CD109 molecule (CD109), Bos taurus

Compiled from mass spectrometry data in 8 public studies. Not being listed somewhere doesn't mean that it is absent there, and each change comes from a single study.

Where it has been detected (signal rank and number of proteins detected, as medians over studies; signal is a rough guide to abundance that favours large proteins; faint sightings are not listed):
• embryo [rank 200 of 1700 (1 study)]
• rumen epithelium [rank 430 of 3000 (1 study)]
• arcuate nucleus [rank 580 of 4300 (1 study)]
• kefir (microbial community with Bos taurus) [rank 200 of 390 (1 study)]
• milk [rank 220 of 400 (1 study)]
• cottage cheese (microbial community with Bos taurus) [rank 470 of 700 (1 study)]
• granulosa cells [rank 2600 of 4100 (1 study)]

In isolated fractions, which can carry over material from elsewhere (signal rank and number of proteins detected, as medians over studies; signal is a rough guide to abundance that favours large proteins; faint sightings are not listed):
• uterine fluid, extracellular vesicles [rank 130 of 1200 (1 study)]
• milk, extracellular vesicles [rank 120 of 500 (1 study)]
• articular cartilage, culture medium [rank 130 of 470 (1 study)]

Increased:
• dexamethasone vs none, both with cytokines [culture medium of knee articular cartilage explants from 1-2-week-old calves]: 2.7-fold (n=3)
• dexamethasone vs none, both after mechanical injury [culture medium of knee articular cartilage explants from 1-2-week-old calves]: 1.9-fold (n=3)
• dexamethasone vs none, both with injury plus cytokines [culture medium of knee articular cartilage explants from 1-2-week-old calves]: 1.9-fold (n=3)

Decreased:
• TNFα/IL-6/sIL-6R cytokines vs untreated [culture medium of knee articular cartilage explants from 1-2-week-old calves]: 3.4-fold (n=3)
• blastocyst vs 8-12 cell stage [pools of 4 in vivo-developed embryos from Holstein donor cows]: 2.1-fold (n=4)